**Tb927.4.1540, NAD dependent epimerase/dehydratase family, putative, Trypanosoma brucei [Tb927.4.1540:mRNA-p1]**

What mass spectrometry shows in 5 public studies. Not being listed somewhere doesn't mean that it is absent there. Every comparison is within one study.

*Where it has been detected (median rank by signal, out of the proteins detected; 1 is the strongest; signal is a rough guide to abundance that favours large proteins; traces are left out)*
cultured cells: #470 of 3700 (4 studies, 300 to 970)
bloodstream form: #710 of 3900 (1 study)

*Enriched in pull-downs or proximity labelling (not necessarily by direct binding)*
CARP3-BirA* proximity labelling vs control — streptavidin pull-downs from Trypanosoma brucei bloodstream forms — 5.2-fold (n=3)